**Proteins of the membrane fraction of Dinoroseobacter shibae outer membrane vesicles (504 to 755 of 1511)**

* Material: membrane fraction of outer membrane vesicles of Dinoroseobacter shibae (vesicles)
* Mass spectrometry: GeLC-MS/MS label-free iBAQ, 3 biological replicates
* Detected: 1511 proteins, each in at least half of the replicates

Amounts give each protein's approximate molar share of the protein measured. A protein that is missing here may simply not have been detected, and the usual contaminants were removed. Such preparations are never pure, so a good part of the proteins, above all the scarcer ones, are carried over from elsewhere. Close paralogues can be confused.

Gene or accession	Protein	Amount (ppm)	Seen in
Dshi_3317	phosphoserine aminotransferase[Dinoroseobacter shibae DFL-12 DSM 16493]	120	3/3
Dshi_2392	putative[Dinoroseobacter shibae DFL-12 DSM 16493]	120	3/3
Dshi_1605	lytic murein transglycosylase[Dinoroseobacter shibae DFL-12 DSM 16493]	120	3/3
Dshi_3108	putative protein-disulfide isomerase[Dinoroseobacter shibae DFL-12 DSM 16493]	120	3/3
bchN	Light-independent protochlorophyllide reductase subunit N	120	3/3
Dshi_3059	diaminopimelate decarboxylase[Dinoroseobacter shibae DFL-12 DSM 16493]	120	3/3
Dshi_3568	Uncharacterized protein	120	3/3
ydiU	Protein nucleotidyltransferase YdiU	110	3/3
Dshi_0790	Type IV pilus biogenesis	110	3/3
Dshi_1936	TIGR01620 family protein	110	3/3
Dshi_3806	NADH-ubiquinone oxidoreductase chain 4L[Dinoroseobacter shibae DFL-12 DSM 16493]	110	3/3
rplF	Large ribosomal subunit protein uL6	110	3/3
Dshi_1627	ATP-dependent transporter[Dinoroseobacter shibae DFL-12 DSM 16493]	110	3/3
Dshi_1888	phosphoribosylglycinamide formyltransferase[Dinoroseobacter shibae DFL-12 DSM 16493]	110	3/3
Dshi_1740	glyceraldehyde-3-phosphate dehydrogenase[Dinoroseobacter shibae DFL-12 DSM 16493]	110	3/3
alr	Alanine racemase	110	3/3
Dshi_0771	DoxX family protein[Dinoroseobacter shibae DFL-12 DSM 16493]	110	3/3
Dshi_3261	Magnesium transporter MgtE intracellular domain-containing protein	110	3/3
Dshi_1016	PhoH family protein[Dinoroseobacter shibae DFL-12 DSM 16493]	110	3/3
Dshi_2295	putative amidohydrolase[Dinoroseobacter shibae DFL-12 DSM 16493]	110	3/3
Dshi_4022	replication protein B[Dinoroseobacter shibae DFL-12 DSM 16493]	110	3/3
Dshi_0228	pyruvate kinase[Dinoroseobacter shibae DFL-12 DSM 16493]	110	3/3
Dshi_1954	putative short-chain dehydrogenase[Dinoroseobacter shibae DFL-12 DSM 16493]	110	3/3
Dshi_3646	conjugal transfer protein TrbG/VirB9/CagX[Dinoroseobacter shibae DFL-12 DSM 16493]	110	3/3
Dshi_1081	two component[Dinoroseobacter shibae DFL-12 DSM 16493]	110	3/3
aroC	Chorismate synthase	110	3/3
Dshi_1842	adenylosuccinate lyase[Dinoroseobacter shibae DFL-12 DSM 16493]	110	3/3
Dshi_2470	UDP-N-acetylmuramoyl-tripeptide--D-alanyl-D-[Dinoroseobacter shibae DFL-12 DSM 16493]	110	3/3
Dshi_1790	NADH dependent enoyl-[acyl-carrier-protein][Dinoroseobacter shibae DFL-12 DSM 16493]	110	3/3
Dshi_3146	acetyl-coenzyme A carboxylase carboxyl[Dinoroseobacter shibae DFL-12 DSM 16493]	110	3/3
Dshi_3326	TRAP transporter - DctP subunit[Dinoroseobacter shibae DFL-12 DSM 16493]	110	3/3
nuoI	NADH-quinone oxidoreductase subunit I	110	3/3
purA	Adenylosuccinate synthetase	110	3/3
rplO	Large ribosomal subunit protein uL15	110	3/3
Dshi_2794	Antifreeze protein	110	3/3
Dshi_2836	tryptophanyl-tRNA synthetase[Dinoroseobacter shibae DFL-12 DSM 16493]	110	3/3
Dshi_0615	orotidine 5-phosphate decarboxylase[Dinoroseobacter shibae DFL-12 DSM 16493]	110	3/3
Dshi_2953	putative ATP phosphoribosyltransferase[Dinoroseobacter shibae DFL-12 DSM 16493]	110	2/3
Dshi_1695	Phytoene synthase	110	3/3
Dshi_1625	Yip1 domain-containing protein	100	3/3
Dshi_2471	UDP-N-acetylmuramoylalanyl-D-glutamate--2,[Dinoroseobacter shibae DFL-12 DSM 16493]	100	3/3
Dshi_2658	putative carbon monoxide dehydrogenase[Dinoroseobacter shibae DFL-12 DSM 16493]	100	2/3
Dshi_0747	lipoprotein releasing system[Dinoroseobacter shibae DFL-12 DSM 16493]	100	3/3
moaA	GTP 3',8-cyclase	100	3/3
Dshi_3076	transcription elongation factor GreA[Dinoroseobacter shibae DFL-12 DSM 16493]	100	3/3
Dshi_1146	threonine synthase[Dinoroseobacter shibae DFL-12 DSM 16493]	100	3/3
Dshi_4138	Uncharacterized protein	100	3/3
Dshi_0266	50S ribosomal protein L7/L12[Dinoroseobacter shibae DFL-12 DSM 16493]	100	3/3
Dshi_2099	putative Protein-L-isoaspartate[Dinoroseobacter shibae DFL-12 DSM 16493]	100	3/3
Dshi_2839	Scaffold protein Nfu/NifU N-terminal domain-containing protein	100	3/3
Dshi_2654	thioredoxin reductase[Dinoroseobacter shibae DFL-12 DSM 16493]	99	2/3
Dshi_0132	folylpolyglutamate synthase[Dinoroseobacter shibae DFL-12 DSM 16493]	98	3/3
Dshi_2670	ABC transporter[Dinoroseobacter shibae DFL-12 DSM 16493]	98	2/3
Dshi_4071	Uncharacterized protein	98	3/3
Dshi_0066	dehydrogenase/reductase[Dinoroseobacter shibae DFL-12 DSM 16493]	98	3/3
Dshi_1739	DUF808 domain-containing protein	97	3/3
bchL	Light-independent protochlorophyllide reductase iron-sulfur ATP-binding protein	97	3/3
Dshi_2291	DUF306 domain-containing protein	97	3/3
Dshi_0064	peptidase U62 modulator of DNA gyrase[Dinoroseobacter shibae DFL-12 DSM 16493]	97	3/3
Dshi_3544	aerobic magnesium-protoporphyrin IX monomethyl[Dinoroseobacter shibae DFL-12 DSM 16493]	97	3/3
Dshi_0038	two component transcriptional regulator[Dinoroseobacter shibae DFL-12 DSM 16493]	96	3/3
Dshi_0470	sulphur oxidation protein SoxZ[Dinoroseobacter shibae DFL-12 DSM 16493]	96	3/3
Dshi_2655	cytochrome-c peroxidase[Dinoroseobacter shibae DFL-12 DSM 16493]	96	3/3
Dshi_1839	glutamine synthetase[Dinoroseobacter shibae DFL-12 DSM 16493]	96	3/3
Dshi_0574	hemin transport protein hmuS[Dinoroseobacter shibae DFL-12 DSM 16493]	96	3/3
guaA	GMP synthase [glutamine-hydrolyzing]	96	3/3
Dshi_1320	NADH-quinone oxidoreductase[Dinoroseobacter shibae DFL-12 DSM 16493]	95	3/3
Dshi_0914	glycine oxidase ThiO[Dinoroseobacter shibae DFL-12 DSM 16493]	95	3/3
Dshi_0016	lytic murein transglycosylase[Dinoroseobacter shibae DFL-12 DSM 16493]	94	3/3
Dshi_1167	peptidase M48 Ste24p[Dinoroseobacter shibae DFL-12 DSM 16493]	94	3/3
panC	Pantothenate synthetase	94	3/3
Dshi_1323	carboxymuconolactone decarboxylase[Dinoroseobacter shibae DFL-12 DSM 16493]	94	2/3
nuoC	NADH-quinone oxidoreductase subunit C	93	3/3
rpsD	Small ribosomal subunit protein uS4	93	3/3
Dshi_2878	succinyl-CoA synthetase beta chain[Dinoroseobacter shibae DFL-12 DSM 16493]	93	3/3
Dshi_1546	DUF502 domain-containing protein	93	3/3
Dshi_3684	Phytanoyl-CoA dioxygenase	93	3/3
Dshi_2222	extracellular solute-binding protein[Dinoroseobacter shibae DFL-12 DSM 16493]	93	2/3
Dshi_2627	Putative NAD(P)H nitroreductase	92	3/3
Dshi_1850	DUF1223 domain-containing protein	92	3/3
Dshi_0337	ATPases involved in chromosome partitioning-like[Dinoroseobacter shibae DFL-12 DSM 16493]	92	3/3
Dshi_0584	capsule polysaccharide export[Dinoroseobacter shibae DFL-12 DSM 16493]	92	3/3
Dshi_0347	cob(II)yrinic acid a,c-diamide reductase[Dinoroseobacter shibae DFL-12 DSM 16493]	92	3/3
Dshi_3973	lytic transglycosylase catalytic[Dinoroseobacter shibae DFL-12 DSM 16493]	91	3/3
Dshi_1052	spermidine/putrescine-binding periplasmic[Dinoroseobacter shibae DFL-12 DSM 16493]	91	3/3
Dshi_3105	CDP-diacylglycerol--glycerol-3-phosphate[Dinoroseobacter shibae DFL-12 DSM 16493]	91	3/3
infB	Translation initiation factor IF-2	91	3/3
leuC	3-isopropylmalate dehydratase large subunit	91	3/3
rpsP	Small ribosomal subunit protein bS16	91	3/3
Dshi_2725	hypothetical protein[Dinoroseobacter shibae DFL-12 DSM 16493]	90	3/3
Dshi_3984	Uncharacterized protein	90	3/3
Dshi_2393	aminotransferase[Dinoroseobacter shibae DFL-12 DSM 16493]	90	3/3
Dshi_0908	transcriptional activator[Dinoroseobacter shibae DFL-12 DSM 16493]	89	3/3
Dshi_0831	uracil phosphoribosyltransferase[Dinoroseobacter shibae DFL-12 DSM 16493]	89	3/3
Dshi_1386	Uncharacterized protein	89	3/3
Dshi_4080	thiamine biosynthesis protein ThiC[Dinoroseobacter shibae DFL-12 DSM 16493]	89	3/3
tig	Trigger factor	89	3/3
Dshi_2634	Uncharacterized protein	89	3/3
Dshi_0618	Uncharacterized protein	89	3/3
Dshi_2797	carbohydrate kinase[Dinoroseobacter shibae DFL-12 DSM 16493]	88	3/3
rplR	Large ribosomal subunit protein uL18	88	2/3
Dshi_2129	putative DNA repair protein RadA[Dinoroseobacter shibae DFL-12 DSM 16493]	88	3/3
Dshi_0661	cytochrome c oxidase[Dinoroseobacter shibae DFL-12 DSM 16493]	88	3/3
Dshi_1392	DUF2155 domain-containing protein	88	3/3
Dshi_1601	30S ribosomal protein S9[Dinoroseobacter shibae DFL-12 DSM 16493]	88	3/3
Dshi_2153	putative peptidyl-prolyl cis-trans isomerase[Dinoroseobacter shibae DFL-12 DSM 16493]	88	3/3
Dshi_2289	amidohydrolase[Dinoroseobacter shibae DFL-12 DSM 16493]	88	3/3
Dshi_3372	rhodanese-related sulfurtransferase[Dinoroseobacter shibae DFL-12 DSM 16493]	88	3/3
Dshi_0952	tryptophan synthase, alpha subunit[Dinoroseobacter shibae DFL-12 DSM 16493]	88	2/3
pyrE	Orotate phosphoribosyltransferase	87	3/3
groES	Co-chaperonin GroES	87	3/3
dapE	Succinyl-diaminopimelate desuccinylase	87	3/3
rplQ	Large ribosomal subunit protein bL17	86	3/3
Dshi_1644	histidine kinase[Dinoroseobacter shibae DFL-12 DSM 16493]	86	3/3
Dshi_3609	heavy metal translocating P-type ATPase[Dinoroseobacter shibae DFL-12 DSM 16493]	86	3/3
tyrS	Tyrosine--tRNA ligase	85	3/3
Dshi_0137	endoribonuclease L-PSP[Dinoroseobacter shibae DFL-12 DSM 16493]	85	3/3
Dshi_2133	DUF1284 domain-containing protein	85	3/3
Dshi_3531	transcriptional regulator PpsR[Dinoroseobacter shibae DFL-12 DSM 16493]	84	3/3
Dshi_2423	UDP-N-acetylglucosamine--N-acetylmuramyl-[Dinoroseobacter shibae DFL-12 DSM 16493]	84	3/3
Dshi_1787	DUF192 domain-containing protein	84	3/3
Dshi_1967	dihydrolipoyllysine-residue acetyltransferase[Dinoroseobacter shibae DFL-12 DSM 16493]	84	3/3
Dshi_3439	thioredoxin[Dinoroseobacter shibae DFL-12 DSM 16493]	83	3/3
Dshi_0364	protein of unknown function DUF195[Dinoroseobacter shibae DFL-12 DSM 16493]	83	3/3
Dshi_3294	1-deoxy-D-xylulose-5-phosphate synthase[Dinoroseobacter shibae DFL-12 DSM 16493]	83	3/3
Dshi_1139	peptidase U62 modulator of DNA gyrase[Dinoroseobacter shibae DFL-12 DSM 16493]	83	3/3
Dshi_0680	phosphoribosylaminoimidazole carboxylase[Dinoroseobacter shibae DFL-12 DSM 16493]	83	3/3
Dshi_4142	GDP-L-fucose synthetase[Dinoroseobacter shibae DFL-12 DSM 16493]	83	3/3
Dshi_2629	Uncharacterized protein	83	3/3
Dshi_2261	RNA polymerase sigma factor[Dinoroseobacter shibae DFL-12 DSM 16493]	82	3/3
Dshi_0060	aminotransferase class I and II[Dinoroseobacter shibae DFL-12 DSM 16493]	82	3/3
Dshi_1872	putative soluble aldose sugar dehydrogenase[Dinoroseobacter shibae DFL-12 DSM 16493]	82	3/3
Dshi_2206	lysyl-tRNA synthetase[Dinoroseobacter shibae DFL-12 DSM 16493]	82	3/3
gatB	Aspartyl/glutamyl-tRNA(Asn/Gln) amidotransferase subunit B	81	3/3
Dshi_0113	redoxin[Dinoroseobacter shibae DFL-12 DSM 16493]	80	3/3
Dshi_1208	Transglycosylase SLT domain-containing protein	79	3/3
Dshi_3516	2-desacetyl-2-hydroxyethyl[Dinoroseobacter shibae DFL-12 DSM 16493]	79	2/3
Dshi_1709	small conductance mechanosensitive channel[Dinoroseobacter shibae DFL-12 DSM 16493]	79	3/3
Dshi_3452	UPF0093 membrane protein[Dinoroseobacter shibae DFL-12 DSM 16493]	79	3/3
Dshi_2695	putative aliphatic amidase expression-regulating[Dinoroseobacter shibae DFL-12 DSM 16493]	79	3/3
Dshi_3470	peptidase M48 Ste24p[Dinoroseobacter shibae DFL-12 DSM 16493]	78	3/3
Dshi_3420	glycerol kinase[Dinoroseobacter shibae DFL-12 DSM 16493]	77	3/3
Dshi_0878	Uncharacterized protein	77	3/3
Dshi_3487	33 kDa chaperonin[Dinoroseobacter shibae DFL-12 DSM 16493]	77	3/3
Dshi_1502	acyl-[acyl-carrier-protein]--UDP-N-[Dinoroseobacter shibae DFL-12 DSM 16493]	77	3/3
Dshi_0906	binding-protein-dependent transport systems[Dinoroseobacter shibae DFL-12 DSM 16493]	76	3/3
Dshi_1043	TRAP dicarboxylate transporter- DctP subunit[Dinoroseobacter shibae DFL-12 DSM 16493]	76	3/3
Dshi_0885	oligopeptide/dipeptide ABC transporter[Dinoroseobacter shibae DFL-12 DSM 16493]	76	2/3
Dshi_3050	citrate lyase subunit beta[Dinoroseobacter shibae DFL-12 DSM 16493]	76	3/3
Dshi_0160	cobalamin biosynthesis protein CobW[Dinoroseobacter shibae DFL-12 DSM 16493]	76	3/3
Dshi_1866	Integral membrane protein	76	3/3
Dshi_1333	DEAD/DEAH box helicase domain protein[Dinoroseobacter shibae DFL-12 DSM 16493]	76	3/3
Dshi_1619	L,D-TPase catalytic domain-containing protein	75	3/3
Dshi_1806	citrate synthase[Dinoroseobacter shibae DFL-12 DSM 16493]	75	3/3
Dshi_0607	TRAP dicarboxylate transporter- DctP subunit[Dinoroseobacter shibae DFL-12 DSM 16493]	74	3/3
Dshi_2914	putative alpha/beta hydrolase[Dinoroseobacter shibae DFL-12 DSM 16493]	74	3/3
Dshi_2595	putative extracellular solute-binding protein[Dinoroseobacter shibae DFL-12 DSM 16493]	74	3/3
Dshi_1428	glucose-methanol-choline oxidoreductase[Dinoroseobacter shibae DFL-12 DSM 16493]	74	3/3
Dshi_2846	inner-membrane translocator[Dinoroseobacter shibae DFL-12 DSM 16493]	74	2/3
Dshi_3238	Nitrogen regulatory protein P-II	74	3/3
Dshi_2827	Lipid/polyisoprenoid-binding YceI-like domain-containing protein	73	3/3
Dshi_0380	high-affinity branched-chain amino acid[Dinoroseobacter shibae DFL-12 DSM 16493]	73	3/3
Dshi_3109	Uncharacterized protein	73	3/3
Dshi_3532	regulatory protein PpaA[Dinoroseobacter shibae DFL-12 DSM 16493]	73	3/3
Dshi_2581	DUF3108 domain-containing protein	73	3/3
Dshi_3246	flagellum-specific ATP synthase[Dinoroseobacter shibae DFL-12 DSM 16493]	72	3/3
Dshi_0211	integral membrane sensor signal transduction[Dinoroseobacter shibae DFL-12 DSM 16493]	72	3/3
Dshi_0654	cytochrome c552[Dinoroseobacter shibae DFL-12 DSM 16493]	72	3/3
Dshi_2887	NADP(+) dependentsuccinate-semialdehyde[Dinoroseobacter shibae DFL-12 DSM 16493]	71	3/3
Dshi_1135	putative signal transduction histidine kinase[Dinoroseobacter shibae DFL-12 DSM 16493]	71	2/3
Dshi_0675	gamma-glutamyltransferase[Dinoroseobacter shibae DFL-12 DSM 16493]	71	3/3
argH	Argininosuccinate lyase	71	3/3
Dshi_2682	aminomethyltransferase, glycine cleavage system[Dinoroseobacter shibae DFL-12 DSM 16493]	71	3/3
Dshi_2427	Zinc-finger domain-containing protein	70	3/3
murC	UDP-N-acetylmuramate--L-alanine ligase	70	3/3
Dshi_3419	amidase[Dinoroseobacter shibae DFL-12 DSM 16493]	70	3/3
Dshi_0649	Nucleoid-associated protein Dshi_0649	70	3/3
Dshi_2945	arogenate dehydrogenase[Dinoroseobacter shibae DFL-12 DSM 16493]	70	3/3
Dshi_1175	protein of unknown function DUF583[Dinoroseobacter shibae DFL-12 DSM 16493]	70	2/3
glyS	Glycine--tRNA ligase beta subunit	69	3/3
Dshi_3517	bacteriachlorophyllide reductase iron protein[Dinoroseobacter shibae DFL-12 DSM 16493]	69	3/3
Dshi_1572	nitrogen assimilation regulator receiver[Dinoroseobacter shibae DFL-12 DSM 16493]	69	3/3
Dshi_1338	UspA domain protein[Dinoroseobacter shibae DFL-12 DSM 16493]	69	3/3
Dshi_3006	ribulose-phosphate 3-epimerase[Dinoroseobacter shibae DFL-12 DSM 16493]	69	2/3
Dshi_0826	malic protein NAD-binding[Dinoroseobacter shibae DFL-12 DSM 16493]	69	3/3
Dshi_0765	transcriptional regulator[Dinoroseobacter shibae DFL-12 DSM 16493]	69	3/3
Dshi_2076	FAD-linked oxidase[Dinoroseobacter shibae DFL-12 DSM 16493]	68	3/3
Dshi_4103	replication protein B[Dinoroseobacter shibae DFL-12 DSM 16493]	68	3/3
Dshi_3331	beta-ketothiolase[Dinoroseobacter shibae DFL-12 DSM 16493]	68	3/3
Dshi_0718	carboxyl transferase[Dinoroseobacter shibae DFL-12 DSM 16493]	68	3/3
Dshi_2160	dihydrolipoyllysine-residue acetyltransferase[Dinoroseobacter shibae DFL-12 DSM 16493]	68	3/3
Dshi_2791	5-bromo-4-chloroindolyl phosphate hydrolysis protein	68	3/3
Dshi_3092	DUF304 domain-containing protein	68	3/3
Dshi_1340	Na+/solute symporter[Dinoroseobacter shibae DFL-12 DSM 16493]	68	3/3
Dshi_0541	oxygen-independent coproporphyrinogen III[Dinoroseobacter shibae DFL-12 DSM 16493]	67	3/3
Dshi_4149	transferase hexapeptide repeat containing[Dinoroseobacter shibae DFL-12 DSM 16493]	67	3/3
Dshi_2294	PQQ dehydrogenase family protein[Dinoroseobacter shibae DFL-12 DSM 16493]	67	3/3
Dshi_4023	replication protein A[Dinoroseobacter shibae DFL-12 DSM 16493]	66	3/3
Dshi_1178	alkyl hydroperoxide reductase/ Thiol specific[Dinoroseobacter shibae DFL-12 DSM 16493]	66	3/3
dapB	4-hydroxy-tetrahydrodipicolinate reductase	66	3/3
Dshi_1336	peptide chain release factor 3[Dinoroseobacter shibae DFL-12 DSM 16493]	66	3/3
Dshi_3410	thiol:disulfide interchange protein DsbE[Dinoroseobacter shibae DFL-12 DSM 16493]	66	3/3
Dshi_1937	YcjX-like family protein[Dinoroseobacter shibae DFL-12 DSM 16493]	66	3/3
Dshi_1343	Sec-independent translocation protein[Dinoroseobacter shibae DFL-12 DSM 16493]	66	3/3
Dshi_3054	phospholipid/glycerol acyltransferase[Dinoroseobacter shibae DFL-12 DSM 16493]	65	3/3
Dshi_3259	Uncharacterized protein	65	3/3
Dshi_3322	transcriptional regulator[Dinoroseobacter shibae DFL-12 DSM 16493]	65	3/3
Dshi_1188	organic solvent tolerance protein[Dinoroseobacter shibae DFL-12 DSM 16493]	65	3/3
Dshi_2417	cell division protein[Dinoroseobacter shibae DFL-12 DSM 16493]	64	3/3
Dshi_2766	Uncharacterized transporter	64	3/3
katG	Catalase-peroxidase	64	3/3
Dshi_3241	lipopolysaccharide core biosynthesis[Dinoroseobacter shibae DFL-12 DSM 16493]	63	3/3
Dshi_2260	Uncharacterized protein	63	2/3
Dshi_0903	Sulfatase-modifying factor enzyme-like domain-containing protein	63	3/3
Dshi_0001	glutamate synthase, small subunit[Dinoroseobacter shibae DFL-12 DSM 16493]	63	3/3
Dshi_1476	DNA gyrase, A subunit[Dinoroseobacter shibae DFL-12 DSM 16493]	63	3/3
Dshi_0660	transcriptional regulator[Dinoroseobacter shibae DFL-12 DSM 16493]	63	2/3
Dshi_1950	Sulfotransferase domain-containing protein	63	2/3
Dshi_2843	ribose import ATP-binding protein[Dinoroseobacter shibae DFL-12 DSM 16493]	63	3/3
Dshi_2180	3-oxoacyl-[acyl-carrier-protein] synthase 2[Dinoroseobacter shibae DFL-12 DSM 16493]	63	3/3
Dshi_0546	ABC-type sugar / sn-glycerol-3-phosphate import[Dinoroseobacter shibae DFL-12 DSM 16493]	63	2/3
Dshi_3856	partitioning protein ParB[Dinoroseobacter shibae DFL-12 DSM 16493]	63	3/3
Dshi_0852	lipid A ABC exporter family[Dinoroseobacter shibae DFL-12 DSM 16493]	62	3/3
Dshi_3299	DNA-binding response regulator PetR[Dinoroseobacter shibae DFL-12 DSM 16493]	62	3/3
alaS	Alanine--tRNA ligase	62	3/3
Dshi_1450	NnrS family protein[Dinoroseobacter shibae DFL-12 DSM 16493]	62	3/3
Dshi_1380	FAD linked oxidase domain protein[Dinoroseobacter shibae DFL-12 DSM 16493]	62	3/3
Dshi_3003	TRAP transporter - DctP subunit[Dinoroseobacter shibae DFL-12 DSM 16493]	61	3/3
nuoB	NADH-quinone oxidoreductase subunit B	61	3/3
Dshi_0655	ABC peptide transporter[Dinoroseobacter shibae DFL-12 DSM 16493]	61	3/3
Dshi_2979	putative bifunctional adenosylcobalamin[Dinoroseobacter shibae DFL-12 DSM 16493]	61	2/3
Dshi_3840	acetolactate synthase[Dinoroseobacter shibae DFL-12 DSM 16493]	61	3/3
Dshi_0317	ATP12 chaperone protein[Dinoroseobacter shibae DFL-12 DSM 16493]	60	2/3
Dshi_3407	thiol:disulfide interchange protein DsbD[Dinoroseobacter shibae DFL-12 DSM 16493]	59	3/3
trpD	Anthranilate phosphoribosyltransferase	59	3/3
Dshi_1559	major facilitator superfamily transporter[Dinoroseobacter shibae DFL-12 DSM 16493]	59	3/3
Dshi_3344	aminoglycoside phosphotransferase[Dinoroseobacter shibae DFL-12 DSM 16493]	59	3/3
Dshi_0891	cysteine synthase A[Dinoroseobacter shibae DFL-12 DSM 16493]	59	3/3
Dshi_0865	aldehyde oxidase and xanthine dehydrogenase[Dinoroseobacter shibae DFL-12 DSM 16493]	59	3/3
Dshi_1608	3-dehydroquinate synthase[Dinoroseobacter shibae DFL-12 DSM 16493]	59	3/3
Dshi_0596	2-isopropylmalate synthase[Dinoroseobacter shibae DFL-12 DSM 16493]	59	3/3
Dshi_4171	periplasmic glucan biosynthesis protein MdoG[Dinoroseobacter shibae DFL-12 DSM 16493]	58	3/3
Dshi_0388	ribose import ATP-binding protein rbsA[Dinoroseobacter shibae DFL-12 DSM 16493]	58	3/3
Dshi_2891	short chain dehydrogenase/reductase[Dinoroseobacter shibae DFL-12 DSM 16493]	58	3/3
secA	Protein translocase subunit SecA	58	3/3
Dshi_1777	ATP-dependent protease La[Dinoroseobacter shibae DFL-12 DSM 16493]	58	3/3
Dshi_1258	short-chain dehydrogenase/reductase SDR[Dinoroseobacter shibae DFL-12 DSM 16493]	58	3/3
Dshi_0139	type I secretion system ATPase[Dinoroseobacter shibae DFL-12 DSM 16493]	58	3/3
Dshi_3605	Uncharacterized protein	58	3/3
Dshi_1796	anthranilate synthase component 1[Dinoroseobacter shibae DFL-12 DSM 16493]	57	3/3
Dshi_1887	putative ribonuclease D[Dinoroseobacter shibae DFL-12 DSM 16493]	57	3/3
Dshi_1371	ABC transporter related[Dinoroseobacter shibae DFL-12 DSM 16493]	56	3/3